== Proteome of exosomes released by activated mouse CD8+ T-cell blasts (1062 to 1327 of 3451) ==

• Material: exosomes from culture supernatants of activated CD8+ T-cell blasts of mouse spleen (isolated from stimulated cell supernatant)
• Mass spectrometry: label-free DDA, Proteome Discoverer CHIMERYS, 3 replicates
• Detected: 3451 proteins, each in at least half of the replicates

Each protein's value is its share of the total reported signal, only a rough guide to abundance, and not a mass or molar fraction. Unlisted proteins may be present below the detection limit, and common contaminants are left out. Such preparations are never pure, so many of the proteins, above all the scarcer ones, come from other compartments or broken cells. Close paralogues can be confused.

Farsb: 68 ppm, known location: cytoplasm; B2m: 68 ppm, known location: secreted; Calhm6: 67 ppm, known location: cell membrane; Itm2b: 67 ppm, known location: Golgi and cell membrane; Plaa: 67 ppm, known location: nucleus and cytoplasm; Sec24a: 67 ppm, known location: cytoplasmic vesicle and copii-coated vesicle membrane; Umps: 67 ppm; Cyp51a1: 67 ppm, known location: endoplasmic reticulum and microsome membrane; Tap2: 67 ppm, known location: endoplasmic reticulum; Baiap2: 67 ppm, known location: cytoplasm and membrane; Tmed2: 67 ppm, known location: cytoplasmic vesicle membrane and cytoplasmic vesicle; Mtap: 67 ppm, known location: cytoplasm and nucleus; Ckap5: 67 ppm, known location: cytoplasm and cytoskeleton; Snx1: 67 ppm, known location: endosome membrane and Golgi; Twf1: 66 ppm, known location: cytoplasm and cytoskeleton; Rbmxl1: 66 ppm, known location: nucleus; Abcc4: 66 ppm, known location: basolateral cell membrane and apical cell membrane; Sipa1l1: 66 ppm, known location: cytoplasm and cytoskeleton; Usp14: 66 ppm, known location: cytoplasm and cell membrane; Acbd3: 66 ppm, known location: Golgi and mitochondrion; Nans: 66 ppm, known location: cytoplasm; Flii: 66 ppm, known location: nucleus and cytoplasm; Gmfg: 66 ppm; Eif3k: 66 ppm, known location: nucleus and cytoplasm; Fyb1: 65 ppm, known location: cytoplasm and nucleus; Far1: 65 ppm, known location: peroxisome; Rpl36a: 65 ppm, known location: cytoplasm.
Cs: 65 ppm, known location: mitochondrion; Hmbs: 65 ppm, known location: cytoplasm and cytosol; Phb2: 65 ppm, known location: mitochondrion and cytoplasm; Il2rg: 65 ppm, known location: cell membrane and cell surface; Tpm4: 64 ppm, known location: cytoplasm and cytoskeleton; Isyna1: 64 ppm, known location: cytoplasm; Slc39a6: 64 ppm, known location: cell membrane and cell projection; Plcb3: 64 ppm, known location: cytoplasm and membrane; Kif11: 64 ppm, found in 2 of 3, known location: cytoplasm and cytoskeleton; G3bp1: 64 ppm, known location: cytoplasm and cytosol; Vps29: 64 ppm, known location: cytoplasm and membrane; Rnpep: 64 ppm, known location: secreted; Fxyd5: 64 ppm, known location: cell membrane and basolateral cell membrane; Ube2i: 64 ppm, known location: nucleus and cytoplasm; Prdx5: 63 ppm, known location: mitochondrion and cytoplasm; Kif5b: 63 ppm, known location: cytoplasm and cytoskeleton; Drg1: 63 ppm, known location: nucleus and cytoplasm; Bax: 63 ppm, known location: mitochondrion and cytoplasm; Ganab: 63 ppm, known location: endoplasmic reticulum and Golgi; Mical1: 63 ppm, known location: cytoplasm and cytoskeleton; Rps27: 63 ppm, known location: cytoplasm and nucleus; Oxsr1: 63 ppm, known location: cytoplasm; Bzw2: 63 ppm, known location: cytoplasm; Eef1b: 62 ppm; Tnfsf11: 62 ppm, known location: cell membrane and cytoplasm; Rab22a: 62 ppm, known location: endosome membrane and cell membrane; Memo1: 62 ppm.
Arl8b: 62 ppm, known location: late endosome membrane and lysosome; Mark2: 62 ppm, known location: cell membrane and lateral cell membrane; Bub3: 62 ppm, known location: nucleus and chromosome; Ptpa: 62 ppm, known location: cytoplasm and nucleus; Ralb: 62 ppm, known location: cell membrane and midbody; Kras: 62 ppm, known location: cell membrane and endomembrane system; Nrdc: 62 ppm, known location: mitochondrion and cell projection; Dcps: 62 ppm, known location: cytoplasm and nucleus; Snx9: 62 ppm, known location: cytoplasmic vesicle membrane and cell membrane; Mki67: 61 ppm, known location: chromosome and nucleus; Arxes2: 61 ppm, known location: endoplasmic reticulum; Naa10: 61 ppm, known location: cytoplasm and nucleus; Mlec: 61 ppm, known location: endoplasmic reticulum; Rpia: 61 ppm; Serpine2: 61 ppm, known location: secreted and extracellular space; Stat6: 61 ppm, known location: cytoplasm and nucleus; Napg: 61 ppm, known location: membrane and Golgi; Espl1: 61 ppm, known location: cytoplasm and nucleus; Tmed9: 61 ppm, known location: endoplasmic reticulum and Golgi; Dhfr: 61 ppm, known location: mitochondrion and cytoplasm; Hpcal1: 61 ppm, known location: membrane; F2rl1: 61 ppm, known location: cell membrane; Hk2: 61 ppm, known location: mitochondrion and cytoplasm; Smc4: 61 ppm, known location: nucleus and cytoplasm; Actr1a: 61 ppm, known location: cytoplasm and cytoskeleton; Grhpr: 61 ppm; Galnt7: 61 ppm, known location: Golgi.
Ddx10: 60 ppm, known location: cytoplasm and nucleus; Scin: 60 ppm, known location: cytoplasm and cytoskeleton; Smc6: 60 ppm, known location: nucleus and chromosome; Mpp1: 60 ppm, known location: cell membrane and cell projection; Atxn10: 60 ppm, known location: cytoplasm and perinuclear region; Anxa1: 59 ppm, known location: nucleus and cytoplasm; Jak3: 59 ppm, known location: endomembrane system and cytoplasm; Txnl1: 59 ppm, known location: cytoplasm and nucleus; Supt6h: 59 ppm, known location: nucleus; Phb1: 59 ppm, known location: mitochondrion and nucleus; Ifngr1: 59 ppm, known location: cell membrane; Pecam1: 59 ppm, known location: cell membrane and membrane raft; RTRAF: 59 ppm, known location: nucleus and cytoplasm; Rars2: 59 ppm, known location: mitochondrion; Birc6: 59 ppm, known location: Golgi and endosome; Fkbp5: 59 ppm, known location: cytoplasm and nucleus; Kpna6: 59 ppm, known location: cytoplasm; Tyms: 58 ppm, known location: nucleus and cytoplasm; Ptgfrn: 58 ppm, known location: endoplasmic reticulum and Golgi; Ddx39b: 58 ppm, known location: nucleus and cytoplasm; F2r: 58 ppm, known location: cell membrane; Pip4k2a: 58 ppm, known location: cell membrane and nucleus; Slc19a1: 58 ppm, known location: cell membrane and apical cell membrane; Psmb6: 58 ppm, known location: cytoplasm and nucleus; Eif6: 58 ppm, known location: cytoplasm and nucleus; Stk24: 58 ppm, known location: cytoplasm and nucleus; Qki: 58 ppm, known location: cytoplasm and nucleus.
Oga: 58 ppm, known location: cytoplasm and nucleus; Actl6a: 58 ppm, known location: nucleus; Abcf2: 58 ppm; Ubr5: 58 ppm, known location: nucleus and cytoplasm; Gdi1: 57 ppm, known location: cytoplasm and Golgi; Nufip1: 57 ppm, known location: nucleus; Nup37: 57 ppm, known location: chromosome and centromere; Cul4b: 57 ppm, known location: cytoplasm and nucleus; Arpc1a: 57 ppm, known location: cytoplasm and cytoskeleton; Flnb: 57 ppm, known location: cytoplasm and cell cortex; Polr2b: 57 ppm, known location: nucleus; Arhgap30: 57 ppm, known location: cytoplasmic vesicle; H2az1: 57 ppm, known location: nucleus and chromosome; Rnps1: 56 ppm, known location: nucleus and cytoplasm; Snrpa1: 56 ppm, known location: nucleus; Gmfb: 56 ppm; Bcat1: 56 ppm, known location: cytoplasm; Khsrp: 56 ppm, known location: nucleus and cytoplasm; Evi2a: 56 ppm, known location: membrane; Nup93: 55 ppm, known location: nucleus and nuclear pore complex; Prkcb: 55 ppm, known location: cytoplasm and nucleus; Ttn: 55 ppm, known location: cytoplasm and nucleus; Ddt: 55 ppm, known location: cytoplasm; Tmem134: 55 ppm, known location: membrane and cytoplasm; Eif4g2: 55 ppm; Dnajc7: 55 ppm, known location: cytoplasm and nucleus; Psmc4: 54 ppm, known location: cytoplasm and nucleus.
Ppp5c: 54 ppm, known location: nucleus and cytoplasm; Pds5a: 54 ppm, known location: nucleus; Rras: 54 ppm, known location: cell membrane; Ltb4r: 54 ppm, known location: cell membrane; Nono: 54 ppm, known location: nucleus and nucleolus; Cnot1: 54 ppm, known location: cytoplasm and p-body; Lasp1: 54 ppm, known location: cytoplasm and cell cortex; Eif5: 54 ppm, known location: cytoplasm; Tm9sf4: 54 ppm, known location: membrane and Golgi; Hsph1: 54 ppm, known location: cytoplasm and nucleus; Cops4: 54 ppm, known location: cytoplasm and nucleus; Ndc80: 54 ppm, known location: nucleus and chromosome; Snx6: 54 ppm, known location: early endosome membrane and cytoplasmic vesicle; Eef1e1: 53 ppm, known location: cytoplasm and nucleus; Cdca2: 53 ppm, known location: nucleus; Serbp1: 53 ppm, known location: cytoplasm and nucleus; Rplp2: 53 ppm; Trmt2a: 53 ppm, known location: cytoplasm and cytosol; Tm9sf3: 53 ppm, known location: membrane; Srsf2: 53 ppm, known location: nucleus and nucleoplasm; Stambpl1: 53 ppm; Csnk2a2: 53 ppm, known location: nucleus and cytoplasm; Erp44: 53 ppm, known location: endoplasmic reticulum; Ilf2: 53 ppm, known location: nucleus and nucleolus; H1-5: 53 ppm, known location: nucleus and chromosome; Kpna2: 53 ppm, known location: cytoplasm and nucleus; Ubl3: 52 ppm, known location: cell membrane.
Adam17: 52 ppm, known location: cell membrane and secreted; Ogfr: 52 ppm, known location: cytoplasm and nucleus; Cops2: 52 ppm, known location: cytoplasm and nucleus; Prkaca: 52 ppm, known location: cytoplasm and cell membrane; Rassf2: 52 ppm, known location: nucleus and cytoplasm; Rhbdf2: 52 ppm, known location: endoplasmic reticulum; Immt: 52 ppm, known location: mitochondrion; Add3: 52 ppm, known location: cytoplasm and cytoskeleton; Dennd2d: 52 ppm, known location: cytoplasm; Lrch4: 51 ppm, known location: cell membrane; Rsu1: 51 ppm; Arhgap45: 51 ppm, known location: cytoplasm and cell projection; Acad9: 51 ppm, known location: mitochondrion; Cd160: 51 ppm, known location: cell membrane and secreted; Slc25a3: 51 ppm, known location: mitochondrion; Chmp6: 51 ppm, known location: endomembrane system and endosome membrane; Golm1: 51 ppm, known location: Golgi; Usp48: 51 ppm, known location: cytoplasm and nucleus; Tbl2: 51 ppm; Eloc: 51 ppm, known location: nucleus; Afg3l1: 51 ppm, known location: mitochondrion; Uchl3: 51 ppm, known location: cytoplasm; Apbb1ip: 51 ppm, known location: cell membrane and cell projection; Rab6a: 50 ppm, known location: Golgi and cytoplasmic vesicle; Wdr77: 50 ppm, known location: nucleus and cytoplasm; Nom1: 50 ppm, known location: nucleus and nucleolus; Rpa1: 50 ppm, known location: nucleus and pml body.
Baz1b: 50 ppm, known location: nucleus; Pygb: 50 ppm; Ptpn11: 50 ppm, known location: cytoplasm; Lrch3: 50 ppm, known location: cytoplasm; Rin3: 50 ppm, known location: cytoplasm and cytoplasmic vesicle; Rtn4: 50 ppm, known location: endoplasmic reticulum and cell membrane; Mri1: 50 ppm, known location: cytoplasm and nucleus; Prkcq: 50 ppm, known location: cytoplasm and cell membrane; Csnk1g3: 50 ppm, known location: cytoplasm; Nsf: 50 ppm, known location: cytoplasm; Parp1: 50 ppm, known location: chromosome and nucleus; Qdpr: 49 ppm; Thbs1: 49 ppm, known location: secreted and cell surface; Gnpda1: 49 ppm, known location: cytoplasm; Psmb10: 49 ppm, known location: cytoplasm and nucleus; Tnf: 49 ppm, known location: cell membrane and membrane; Arhgef7: 49 ppm, known location: cell junction and focal adhesion; Atp6v0d1: 49 ppm, known location: membrane and lysosome; Vrk3: 49 ppm, known location: nucleus and cytoplasm; Commd2: 49 ppm, known location: cytoplasm; Usp5: 49 ppm, known location: cytoplasm and stress granule; Tpd52l2: 49 ppm; Snf8: 49 ppm, known location: cytoplasm and endosome membrane; Arl1: 48 ppm, known location: Golgi and membrane; Idh2: 48 ppm, known location: mitochondrion; Dock9: 48 ppm, known location: endomembrane system; Ero1a: 48 ppm, known location: endoplasmic reticulum and Golgi.
Brd9: 48 ppm, known location: nucleus; IntS13: 48 ppm, known location: nucleus and cytoplasm; Ppp2r5e: 48 ppm, known location: cytoplasm; Ugp2: 48 ppm, known location: cytoplasm; Gpr171: 48 ppm, known location: cell membrane; Mthfd1l: 48 ppm, known location: mitochondrion; Relt: 48 ppm, known location: cell membrane and cytoplasm; Sae1: 48 ppm, known location: nucleus; Usp9x: 48 ppm, known location: cytoplasm and cytosol; Ap2s1: 48 ppm, known location: cell membrane and membrane; Gbp5: 48 ppm, known location: cytoplasmic vesicle membrane and Golgi; Aldoc: 48 ppm; Bub1b: 47 ppm, known location: cytoplasm and nucleus; Uchl1: 47 ppm, known location: cytoplasm and endoplasmic reticulum; Sqstm1: 47 ppm, known location: cytoplasmic vesicle and autophagosome; Arhgef2: 47 ppm, known location: cytoplasm and cytoskeleton; Cope: 47 ppm, known location: cytoplasm and Golgi; Cnnm4: 47 ppm, known location: cell membrane; Ociad1: 47 ppm, known location: endosome; Maz: 47 ppm, known location: nucleus; H1-4: 47 ppm, known location: nucleus and chromosome; Ccr4: 47 ppm, known location: cell membrane; Psmb7: 47 ppm, known location: cytoplasm and nucleus; Vsir: 47 ppm, known location: cell membrane; Gmip: 47 ppm; Uhrf1: 47 ppm, known location: nucleus; Cd96: 47 ppm, known location: membrane.
Glo1: 47 ppm; Wdr18: 47 ppm, known location: nucleus and nucleolus; Ergic1: 47 ppm, known location: endoplasmic reticulum and Golgi; Gps1: 46 ppm, known location: cytoplasm and nucleus; Eif2a: 46 ppm; Dnajb6: 46 ppm, known location: cytoplasm and perinuclear region; Ccny: 46 ppm, known location: cell membrane; G3bp2: 46 ppm, known location: cytoplasm and stress granule; Srp54: 46 ppm, known location: nucleus and cytoplasm; Aacs: 46 ppm, known location: cytoplasm and cytosol; Aqp9: 46 ppm, known location: cell membrane and basolateral cell membrane; Tada1: 46 ppm, known location: nucleus; Gemin5: 45 ppm, known location: nucleus and nucleoplasm; Tnfrsf26: 45 ppm, known location: membrane; Galk1: 45 ppm; Gng2: 45 ppm, known location: cell membrane; Il16: 45 ppm, known location: secreted and cytoplasm; Myg1: 45 ppm, known location: nucleus and nucleoplasm; Smc3: 45 ppm, known location: nucleus and chromosome; Eif5b: 45 ppm, known location: cytoplasm; Ddx19a: 45 ppm, known location: cytoplasm and nucleus; Ppp6c: 45 ppm, known location: mitochondrion and cytoplasm; Fkbp1a: 45 ppm, known location: cytoplasm and cytosol.